**BT_3857, Flavodoxin-like protein, Bacteroides thetaiotaomicron**

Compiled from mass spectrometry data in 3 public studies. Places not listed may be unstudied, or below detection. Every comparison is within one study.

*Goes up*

  Bacteroides thetaiotaomicron VPI-5482 cultures in minimal medium; yeast protein vs glucose as sole carbon source: quantified only in Yeast protein (n=3)
  whole cells of Bacteroides thetaiotaomicron VPI-5482; rokA (glucokinase) deletion vs wild type: 1.5x (n=5)
  whole cells of Bacteroides thetaiotaomicron VPI-5482; rokA deletion in ppGpp0 background vs ppGpp0 alone: 1.7x (n=6)

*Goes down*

  Bacteroides thetaiotaomicron VPI-5482 cultures in minimal medium; egg-white protein vs yeast protein as sole carbon source: quantified only in Yeast protein (n=4)
  outer membrane vesicles from cultures of Bacteroides thetaiotaomicron VPI-5482; glucose-6-phosphate dehydrogenase (BT1221) deletion vs wild type: quantified only in wild type (n=5)